Title: CTHT_0034550 (Uncharacterized protein), Chaetomium thermophilum [G0S6D7]

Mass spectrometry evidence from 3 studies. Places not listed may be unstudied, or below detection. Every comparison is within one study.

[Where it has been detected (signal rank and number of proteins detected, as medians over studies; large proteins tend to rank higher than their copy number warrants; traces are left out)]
mycelium [no. 1300 of 3700 (1 study)]
cultured cells [no. 2000 of 5000 (1 study)]

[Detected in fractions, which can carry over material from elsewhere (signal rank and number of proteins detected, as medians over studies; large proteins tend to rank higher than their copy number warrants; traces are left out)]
cultured cells, high-molecular-weight SEC fractions [no. 430 of 3000 (1 study)]